Schizosaccharomyces pombe gyp1 (GTPase-activating protein gyp1)

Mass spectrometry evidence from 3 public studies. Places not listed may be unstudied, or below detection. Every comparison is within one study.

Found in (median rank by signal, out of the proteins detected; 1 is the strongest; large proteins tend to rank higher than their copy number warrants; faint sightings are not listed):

  cultured cells  no. 2500 of 3600 (1 study)

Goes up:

  phosphate-free medium for 8 h vs before starvation [Schizosaccharomyces pombe whole-cell lysates]: 1.7×
  phosphate-free medium for 12 h vs before starvation [Schizosaccharomyces pombe whole-cell lysates]: 2.1×
  phosphate-free medium for 24 h vs before starvation [Schizosaccharomyces pombe whole-cell lysates]: 3.2×

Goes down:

  phosphate starvation for 12 h vs phosphate-replete medium [culture medium of Schizosaccharomyces pombe cells grown in defined synthetic medium for 12 h]: 2× (n=3)